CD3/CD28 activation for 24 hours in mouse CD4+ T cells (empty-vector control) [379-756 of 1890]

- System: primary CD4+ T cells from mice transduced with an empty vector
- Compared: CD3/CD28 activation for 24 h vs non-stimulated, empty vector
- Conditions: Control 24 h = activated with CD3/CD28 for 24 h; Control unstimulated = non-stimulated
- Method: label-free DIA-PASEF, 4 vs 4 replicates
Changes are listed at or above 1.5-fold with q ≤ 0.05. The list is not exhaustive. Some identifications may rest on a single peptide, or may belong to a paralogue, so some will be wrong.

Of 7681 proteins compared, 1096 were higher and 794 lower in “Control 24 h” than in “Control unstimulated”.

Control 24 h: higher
symbol	name	factor
Ube2s	Ubiquitin-conjugating enzyme E2 S	2.5×
Crtap	Cartilage-associated protein	2.4×
Cmtr2	Cap-specific mRNA (nucleoside-2'-O-)-methyltransferase 2	2.4×
Trex1	Three-prime repair exonuclease 1	2.4×
Tspan13	Tetraspanin-13	2.4×
Plod3	Multifunctional procollagen lysine hydroxylase and glycosyltransferase LH3	2.4×
Farp1	FERM, ARHGEF and pleckstrin domain-containing protein 1	2.4×
Kct2	Keratinocyte-associated transmembrane protein 2	2.4×
Cd44	CD44 antigen	2.4×
Cd82	CD82 antigen	2.4×
Tmem131l	Transmembrane protein 131-like	2.4×
Ubiad1	UbiA prenyltransferase domain-containing protein 1	2.4×
B4galt5	Beta-1,4-galactosyltransferase 5	2.4×
Fosl2	Fos-related antigen 2	2.4×
Cln3	Battenin	2.4×
Notch2	Neurogenic locus notch homolog protein 2	2.3×
Ube2j1	Ubiquitin-conjugating enzyme E2J 1	2.3×
Tmem208	Transmembrane protein 208	2.3×
Smim26	Gene model 561, (NCBI)	2.3×
Metap1d	Methionine aminopeptidase 1D, mitochondrial	2.3×
Znf703	Zinc finger protein 703	2.3×
Sdhaf2	Succinate dehydrogenase assembly factor 2, mitochondrial	2.3×
Clptm1	Putative lipid scramblase CLPTM1	2.3×
Ppan	Suppressor of SWI4 1 homolog	2.3×
Myo1e	Unconventional myosin-Ie	2.3×
Tspan3	Tetraspanin-3	2.3×
Sdad1	Protein SDA1 homolog	2.3×
Gtse1	G2 and S phase-expressed protein 1	2.3×
Ltv1	Protein LTV1 homolog	2.3×
Polr1a	DNA-directed RNA polymerase I subunit RPA1	2.3×
Rel	Proto-oncogene c-Rel	2.3×
Fam241a	Uncharacterized protein FAM241A	2.3×
Cers6	Ceramide synthase 6	2.3×
Serinc1	Serine incorporator 1	2.3×
Slc4a7	Anion exchange protein	2.3×
Rpl7l1	Large ribosomal subunit protein uL30-like 1	2.3×
Cox10	Protoheme IX farnesyltransferase, mitochondrial	2.3×
Atp6ap1	V-type proton ATPase subunit S1	2.3×
Cluh	Clustered mitochondria protein homolog	2.3×
Icam1	Intercellular adhesion molecule 1	2.2×
Relb	Transcription factor RelB	2.2×
Sema4c	Semaphorin-4C	2.2×
Mapre2	Microtubule-associated protein RP/EB family member 2	2.2×
Ftsj3	pre-rRNA 2'-O-ribose RNA methyltransferase FTSJ3	2.2×
Cpox	Oxygen-dependent coproporphyrinogen-III oxidase, mitochondrial	2.2×
Mvb12b	Multivesicular body subunit 12B	2.2×
Tmem245	Transmembrane protein 245	2.2×
Nsa2	Ribosome biogenesis protein NSA2 homolog	2.2×
Tfb2m	Dimethyladenosine transferase 2, mitochondrial	2.2×
Znhit6	Box C/D snoRNA protein 1	2.2×
Ddx49	Probable ATP-dependent RNA helicase DDX49	2.2×
Nfkbia	NF-kappa-B inhibitor alpha	2.2×
Bcat1	Branched-chain-amino-acid aminotransferase, cytosolic	2.2×
Clptm1l	Lipid scramblase CLPTM1L	2.2×
Dnajb3	DnaJ homolog subfamily B member 3	2.2×
Polr1b	DNA-directed RNA polymerase I subunit RPA2	2.2×
Agpat2	1-acyl-sn-glycerol-3-phosphate acyltransferase beta	2.2×
P3h1	Prolyl 3-hydroxylase 1	2.2×
Slamf7	SLAM family member 7	2.2×
Atpsckmt	ATP synthase subunit C lysine N-methyltransferase	2.2×
Yrdc	Threonylcarbamoyl-AMP synthase	2.2×
Ulbp1	UL16 binding protein 1	2.2×
Ttc17	Tetratricopeptide repeat protein 17	2.2×
Zfp275	Zinc finger protein 275	2.2×
Ccne2	G1/S-specific cyclin-E2	2.2×
Ccndbp1	Cyclin-D1-binding protein 1	2.2×
Pomt2	Protein O-mannosyl-transferase 2	2.2×
Morf4l2	Mortality factor 4-like protein 2	2.2×
Noc3l	Nucleolar complex protein 3 homolog	2.2×
Tmem41b	Transmembrane protein 41B	2.2×
Elovl1	Very long chain fatty acid elongase 1	2.1×
Riok2	Serine/threonine-protein kinase RIO2	2.1×
Grsf1	G-rich sequence factor 1	2.1×
Tmem33	Transmembrane protein 33	2.1×
Selenos	Selenoprotein S	2.1×
Mgat5	Alpha-1,6-mannosylglycoprotein 6-beta-N-acetylglucosaminyltransferase A	2.1×
Slc31a1	High affinity copper uptake protein 1	2.1×
Marchf5	E3 ubiquitin-protein ligase MARCHF5	2.1×
Pex13	Peroxisomal membrane protein PEX13	2.1×
Pdf	Peptide deformylase, mitochondrial	2.1×
Adam10	Disintegrin and metalloproteinase domain-containing protein 10	2.1×
Slc39a4	Zinc transporter ZIP4	2.1×
Cd274	Programmed cell death 1 ligand 1	2.1×
Mafk	Transcription factor MafK	2.1×
Camsap2	Calmodulin-regulated spectrin-associated protein 2	2.1×
Plbd1	Phospholipase B-like 1	2.1×
Il2ra	Interleukin-2 receptor subunit alpha	2.1×
Rbm19	Probable RNA-binding protein 19	2.1×
Abhd13	Protein ABHD13	2.1×
B9d2	B9 domain-containing protein 2	2.1×
Dpy30	Protein dpy-30 homolog	2.1×
Siva1	Apoptosis regulatory protein Siva	2.1×
Psmb5	Proteasome subunit beta type-5	2.1×
Ttc39c	Tetratricopeptide repeat protein 39C	2.1×
Traf4	TNF receptor-associated factor 4	2.1×
Tomm22	Mitochondrial import receptor subunit TOM22 homolog	2.1×
Mterf3	Transcription termination factor 3, mitochondrial	2.1×
Fem1b	Protein fem-1 homolog B	2.1×
Timmdc1	Complex I assembly factor TIMMDC1, mitochondrial	2.1×
Hyou1	Hypoxia up-regulated protein 1	2.1×
Znf277	Zinc finger protein 277	2.1×
Cldnd1	Claudin domain-containing protein 1	2.1×
Sdf2	Stromal cell-derived factor 2	2.1×
Txndc15	Thioredoxin domain-containing protein 15	2.1×
Tdg	G/T mismatch-specific thymine DNA glycosylase	2.1×
Ecd	Protein ecdysoneless homolog	2.1×
Nfkb2	Nuclear factor NF-kappa-B p100 subunit	2.1×
Myo19	Unconventional myosin-XIX	2.1×
Cdk4	Cyclin-dependent kinase 4	2×
Znhit2	Zinc finger HIT domain-containing protein 2	2×
Vkorc1l1	Vitamin K epoxide reductase complex subunit 1-like protein 1	2×
Polg2	DNA polymerase subunit gamma-2	2×
Pno1	RNA-binding protein PNO1	2×
Tmem50a	Transmembrane protein 50A	2×
Creld2	Protein disulfide isomerase Creld2	2×
Slc25a22	Mitochondrial glutamate carrier 1	2×
Hacd2	Very-long-chain (3R)-3-hydroxyacyl-CoA dehydratase 2	2×
Slc25a25	Mitochondrial adenyl nucleotide antiporter SLC25A25	2×
Nob1	RNA-binding protein NOB1	2×
Serpinb6b	NK13	2×
Pomt1	Protein O-mannosyl-transferase 1	2×
Mmgt1	ER membrane protein complex subunit 5	2×
Hsd17b12	Very-long-chain 3-oxoacyl-CoA reductase	2×
Ngrn	Neugrin	2×
Uxs1	UDP-glucuronic acid decarboxylase 1	2×
Ddx54	ATP-dependent RNA helicase DDX54	2×
Aplp2	Amyloid beta (A4) precursor-like protein 2	2×
Aasdhppt	L-aminoadipate-semialdehyde dehydrogenase-phosphopantetheinyl transferase	2×
Atrn	Attractin	2×
Mrpl20	Large ribosomal subunit protein bL20m	2×
Selenok	Selenoprotein K	2×
Agpat4	1-acyl-sn-glycerol-3-phosphate acyltransferase delta	2×
Nip7	60S ribosome subunit biogenesis protein NIP7 homolog	2×
Alg11	GDP-Man:Man(3)GlcNAc(2)-PP-Dol alpha-1,2-mannosyltransferase	2×
Mt3	Metallothionein-3	2×
Pdia5	Protein disulfide-isomerase A5	2×
Glrx2	Glutaredoxin-2, mitochondrial	2×
Alg3	Dol-P-Man:Man(5)GlcNAc(2)-PP-Dol alpha-1,3-mannosyltransferase	2×
Aebp2	Zinc finger protein AEBP2	2×
Hpdl	4-hydroxyphenylpyruvate dioxygenase-like protein	2×
Afm	Afamin	2×
Batf	Basic leucine zipper transcriptional factor ATF-like	2×
Fbxo11	F-box only protein 11	2×
Plg	Plasminogen	2×
Malsu1	Mitochondrial assembly of ribosomal large subunit protein 1	2×
St3gal1	CMP-N-acetylneuraminate-beta-galactosamide-alpha-2,3-sialyltransferase 1	2×
Mtatp6	ATP synthase F(0) complex subunit a	2×
H2-T23	H-2 class I histocompatibility antigen, D-37 alpha chain	2×
Mtr	Methionine synthase	2×
Ucp2	Dicarboxylate carrier UCP2	2×
Mcur1	Mitochondrial calcium uniporter regulator 1	2×
Gramd1a	Protein Aster-A	2×
Gnl2	Nucleolar GTP-binding protein 2	2×
Crcp	DNA-directed RNA polymerase III subunit RPC9	2×
Nab2	NGFI-A-binding protein 2	2×
Tgif2	Homeobox protein TGIF2	2×
Alg1	Chitobiosyldiphosphodolichol beta-mannosyltransferase	2×
Mfn1	Mitofusin-1	2×
Tax1bp1	Tax1-binding protein 1 homolog	2×
Syngr2	Synaptogyrin-2	2×
Srfbp1	Serum response factor-binding protein 1	2×
Wdr74	WD repeat-containing protein 74	1.9×
Smcr8	Guanine nucleotide exchange protein SMCR8	1.9×
Bcl2l1	Bcl-2-like protein 1	1.9×
Brix1	Ribosome biogenesis protein BRX1 homolog	1.9×
Abcd3	ATP-binding cassette sub-family D member 3	1.9×
Krtcap2	Dolichyl-diphosphooligosaccharide--protein glycosyltransferase subunit KCP2	1.9×
Nudt1	Oxidized purine nucleoside triphosphate hydrolase	1.9×
Ccdc86	Coiled-coil domain-containing protein 86	1.9×
Slc12a2	Solute carrier family 12 member 2	1.9×
Ddx56	Probable ATP-dependent RNA helicase DDX56	1.9×
Vma12	Vacuolar ATPase assembly protein VMA12	1.9×
Nmd3	60S ribosomal export protein NMD3	1.9×
Klhdc2	Kelch domain-containing protein 2	1.9×
Esrra	Estrogen related receptor, alpha	1.9×
F5	Coagulation factor V	1.9×
Grap	GRB2-related adapter protein	1.9×
Tor1b	Torsin-1B	1.9×
Tmem258	Dolichyl-diphosphooligosaccharide--protein glycosyltransferase subunit TMEM258	1.9×
Dimt1	Dimethyladenosine transferase	1.9×
Dhps	Deoxyhypusine synthase	1.9×
Tjp2	Tight junction protein 2	1.9×
Ndufaf4	NADH dehydrogenase [ubiquinone] 1 alpha subcomplex assembly factor 4	1.9×
Cnmd	Leukocyte cell-derived chemotaxin 1	1.9×
Tomm40	Mitochondrial import receptor subunit TOM40 homolog	1.9×
Dgcr2	DiGeorge syndrome critical region gene 2	1.9×
Slc7a6	Y+L amino acid transporter 2	1.9×
Ncln	BOS complex subunit NCLN	1.9×
Hspa13	Heat shock 70 kDa protein 13	1.9×

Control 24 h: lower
gene	description	factor
Rassf2	Ras association domain-containing protein 2	2.2×
Lef1	Lymphoid enhancer-binding factor 1	2.2×
Ntaq1	Protein N-terminal glutamine amidohydrolase	2.2×
Grap2	GRB2-related adaptor protein 2	2.2×
Jakmip1	Janus kinase and microtubule-interacting protein 1	2.1×
Cdc42se2	CDC42 small effector protein 2	2.1×
Rcbtb2	RCC1 and BTB domain-containing protein 2	2.1×
Cmpk2	UMP-CMP kinase 2, mitochondrial	2.1×
Hmgn5	High mobility group nucleosome-binding domain-containing protein 5	2.1×
Sp100	Nuclear antigen Sp100	2.1×
P2rx7	P2X purinoceptor 7	2.1×
Samd1	Sterile alpha motif domain-containing protein 1	2.1×
Ubxn2b	UBX domain-containing protein 2B	2.1×
Naga	Alpha-N-acetylgalactosaminidase	2.1×
Hdac5	Histone deacetylase 5	2.1×
Nid1	Nidogen-1	2.1×
Tmem71	Transmembrane protein 71	2.1×
Crmp1	Dihydropyrimidinase-related protein 1	2.1×
Fcho1	F-BAR domain only protein 1	2.1×
Arhgap15	Rho GTPase-activating protein 15	2.1×
Cd247	T-cell surface glycoprotein CD3 zeta chain	2.1×
Fyb1	FYN-binding protein 1	2.1×
Q8K207	Uncharacterized protein C1orf21 homolog	2.1×
Faf1	FAS-associated factor 1	2.1×
Atox1	Copper transport protein ATOX1	2.1×
Thnsl2	Threonine synthase-like 2	2.1×
Cyld	Ubiquitin carboxyl-terminal hydrolase CYLD	2.1×
Fdps	Farnesyl pyrophosphate synthase	2.1×
Tecpr1	Tectonin beta-propeller repeat-containing protein 1	2.1×
Chek2	Serine/threonine-protein kinase Chk2	2.1×
Skap1	Src kinase-associated phosphoprotein 1	2.1×
Haghl	Hydroxyacylglutathione hydrolase-like protein	2.1×
Lyz1	Lysozyme C-1	2.1×
Limd2	LIM domain-containing protein 2	2.1×
Acyp1	Acylphosphatase-1	2.1×
Map3k5	Mitogen-activated protein kinase kinase kinase 5	2.1×
Wipf1	WAS/WASL-interacting protein family member 1	2.1×
Clec2d	C-type lectin domain family 2 member D	2.1×
Sit1	Signaling threshold-regulating transmembrane adapter 1	2.1×
Sptbn1	Spectrin beta chain, non-erythrocytic 1	2.1×
Tk1	Thymidine kinase, cytosolic	2.1×
Rcsd1	CapZ-interacting protein	2.1×
Cep55	Centrosomal protein of 55 kDa	2.1×
Pitpnc1	Cytoplasmic phosphatidylinositol transfer protein 1	2.1×
Fam107b	Protein FAM107B	2.1×
Neil3	Endonuclease 8-like 3	2.1×
Tnfaip8l1	Tumor necrosis factor alpha-induced protein 8-like protein 1	2.1×
Cd3e	T-cell surface glycoprotein CD3 epsilon chain	2.1×
Tut4	Terminal uridylyltransferase 4	2.1×
Rida	2-iminobutanoate/2-iminopropanoate deaminase	2.1×
Eeig2	EEIG family member 2	2.1×
Ifi203	Interferon activated gene 203	2×
Acat2	Acetyl-CoA acetyltransferase, cytosolic	2×
Akna	Microtubule organization protein AKNA	2×
9930111J21Rik2	RIKEN cDNA 9930111J21 gene 2	2×
Ada	Adenosine deaminase	2×
Kif21b	Kinesin family member 21B	2×
Stk10	Serine/threonine-protein kinase 10	2×
Mien1	Migration and invasion enhancer 1	2×
Dnajc9	DnaJ homolog subfamily C member 9	2×
Gvin1	Interferon-induced very large GTPase 1	2×
Jak1	Tyrosine-protein kinase	2×
Sesn3	Sestrin-3	2×
Evl	Ena/VASP-like protein	2×
Tbxa2r	Thromboxane A2 receptor	2×
Zranb3	DNA annealing helicase and endonuclease ZRANB3	2×
Twf2	Twinfilin-2	2×
Pea15	Astrocytic phosphoprotein PEA-15	2×
Jpt1	Jupiter microtubule associated homolog 1	2×
Tpp1	Tripeptidyl-peptidase 1	2×
Ctsa	Carboxypeptidase	2×
Ccdc82	Coiled-coil domain-containing protein 82	2×
Znf652	Zinc finger protein 652	2×
Ssna1	Microtubule nucleation factor SSNA1	2×
Bcl9	B-cell CLL/lymphoma 9 protein	2×
Ikzf3	Zinc finger protein Aiolos	2×
Fam78a	Protein FAM78A	2×
Bcl9l	B-cell CLL/lymphoma 9-like protein	2×
Sumo3	Small ubiquitin-related modifier 3	2×
Nr2c2	Nuclear receptor subfamily 2 group C member 2	2×
Lsp1	Lymphocyte-specific protein 1	2×
Rgs14	Regulator of G-protein signaling 14	2×
Fmnl1	Formin-like protein 1	2×
Bnip3l	BCL2/adenovirus E1B 19 kDa protein-interacting protein 3-like	2×
Trbv1	T cell receptor beta, variable 1	2×
Gimap7	GTPase, IMAP family member 7	2×
Igf1	Insulin-like growth factor 1	2×
Idua	Alpha-L-iduronidase	2×
Sytl1	Synaptotagmin-like 1	2×
Inpp1	Inositol polyphosphate 1-phosphatase	2×
Ddb2	DNA damage-binding protein 2	2×
Iqgap2	Ras GTPase-activating-like protein IQGAP2	2×
Khnyn	Protein KHNYN	2×
Arhgap27	Rho GTPase-activating protein 27	2×
Mt1	Metallothionein-1	1.9×
Samhd1	Deoxynucleoside triphosphate triphosphohydrolase SAMHD1	1.9×
Ubn1	Ubinuclein-1	1.9×
Cdc42se1	CDC42 small effector protein 1	1.9×
Psmb10	Proteasome subunit beta type-10	1.9×
Zfand6	AN1-type zinc finger protein 6	1.9×
Coro7	Coronin-7	1.9×
Lta4h	Leukotriene A-4 hydrolase	1.9×
Igfbp2	Insulin-like growth factor-binding protein 2	1.9×
Map2k6	Dual specificity mitogen-activated protein kinase kinase 6	1.9×
Mastl	Serine/threonine-protein kinase greatwall	1.9×
Gimap4	GTPase IMAP family member 4	1.9×
Arhgap18	Rho GTPase-activating protein 18	1.9×
Wdr44	WD repeat-containing protein 44	1.9×
Idh1	Isocitrate dehydrogenase [NADP] cytoplasmic	1.9×
Grk6	G protein-coupled receptor kinase	1.9×
Lig1	DNA ligase	1.9×
S100a10	Protein S100-A10	1.9×
Sh2d3c	SH2 domain-containing protein 3C	1.9×
Pclaf	PCNA-associated factor	1.9×
St8sia4	CMP-N-acetylneuraminate-poly-alpha-2,8-sialyltransferase	1.9×
Kmt2e	Inactive histone-lysine N-methyltransferase 2E	1.9×
Ssbp4	Single stranded DNA binding protein 4	1.9×
Tle5	TLE family member 5	1.9×
Treml2	Trem-like transcript 2 protein	1.9×
Spata13	Spermatogenesis associated 13	1.9×
Kdm4b	Lysine-specific demethylase 4B	1.9×
Elf1	ETS-related transcription factor Elf-1	1.9×
Park7	Parkinson disease protein 7 homolog	1.9×
Arhgap45	Rho GTPase activating protein 45	1.9×
Pstpip1	Proline-serine-threonine phosphatase-interacting protein 1	1.9×
Slfn1	Schlafen family member 1	1.9×
Hdac7	Histone deacetylase 7	1.9×
Trim34a	E3 ubiquitin-protein ligase TRIM34A	1.9×
Nfatc3	Nuclear factor of activated T-cells c3 isoform IB-deltaXa	1.9×
Ifit1	Antiviral innate immune response effector IFIT1	1.9×
Ifnar1	Interferon alpha/beta receptor 1	1.9×
Ctla2a	Protein CTLA-2-alpha	1.9×
Sptan1	Spectrin alpha chain, non-erythrocytic 1	1.9×
Ssbp3	Single-stranded DNA-binding protein 3	1.9×
Slc43a2	Large neutral amino acids transporter small subunit 4	1.9×
Itga6	Integrin alpha-6	1.9×
Ipcef1	Interactor protein for cytohesin exchange factors 1	1.9×
Nmral1	NmrA-like family domain-containing protein 1	1.9×
Natd1	Protein NATD1	1.9×
Fli1	Friend leukemia integration 1 transcription factor	1.9×
Rmnd5b	E3 ubiquitin-protein transferase RMND5B	1.9×
Unc93b1	Protein unc-93 homolog B1	1.9×
Fbxl8	F-box/LRR-repeat protein 8	1.9×
Samd9l	Sterile alpha motif domain-containing protein 9-like	1.9×
Pde3b	cGMP-inhibited 3',5'-cyclic phosphodiesterase 3B	1.9×
Igfbp3	Insulin-like growth factor-binding protein 3	1.9×
Plin3	Perilipin-3	1.9×
Pnrc1	Proline-rich nuclear receptor coactivator 1	1.9×
Actn1	Alpha-actinin-1	1.9×
Hcls1	Hematopoietic lineage cell-specific protein	1.9×
Klc3	Kinesin light chain 3	1.9×
Abi3	ABI gene family member 3	1.9×
Vwa5a	von Willebrand factor A domain-containing protein 5A	1.9×
Mov10	Putative helicase MOV-10	1.9×
Psmc3ip	Homologous-pairing protein 2 homolog	1.9×
Gm2a	Ganglioside GM2 activator	1.9×
Rnaset2b	Ribonuclease T2B	1.9×
Rigi	Antiviral innate immune response receptor RIG-I	1.9×
Selplg	P-selectin glycoprotein ligand 1	1.9×
Pym1	Partner of Y14 and mago	1.9×
Cntrob	Centrobin	1.9×
D3Ertd751e	UPF0462 protein C4orf33 homolog	1.9×
Stk4	Serine/threonine-protein kinase 4	1.9×
Gltp	Glycolipid transfer protein	1.9×
Pag1	Phosphoprotein associated with glycosphingolipid-enriched microdomains 1	1.8×
N4bp2l1	NEDD4-binding protein 2-like 1	1.8×
Afmid	Kynurenine formamidase	1.8×
Sh3bgrl3	SH3 domain-binding glutamic acid-rich-like protein 3	1.8×
Ccsap	Centriole, cilia and spindle-associated protein	1.8×
Cd27	CD27 antigen	1.8×
Sntb1	Beta-1-syntrophin	1.8×
Wasf2	Actin-binding protein WASF2	1.8×
Anxa5	Annexin A5	1.8×
Cnp	2',3'-cyclic-nucleotide 3'-phosphodiesterase	1.8×
Adcy7	Adenylate cyclase type 7	1.8×
Rnasel	2-5A-dependent ribonuclease	1.8×
Eno3	Beta-enolase	1.8×
Map4	Microtubule-associated protein 4	1.8×
Mapk3	Mitogen-activated protein kinase 3	1.8×
Sh3bgrl	Adapter Sh3bgrl	1.8×
Sipa1l1	Signal-induced proliferation-associated 1-like protein 1	1.8×
Gbp9	Guanylate-binding protein 9	1.8×
Ripk3	Receptor-interacting serine/threonine-protein kinase 3	1.8×
Lasp1	LIM and SH3 domain protein 1	1.8×
Cd96	T-cell surface protein tactile	1.8×
Wdr25	WD repeat-containing protein 25	1.8×
Rapgef6	Rap guanine nucleotide exchange factor (GEF) 6	1.8×
Ctla4	Cytotoxic T-lymphocyte protein 4	1.8×
Rasal3	RAS protein activator like-3	1.8×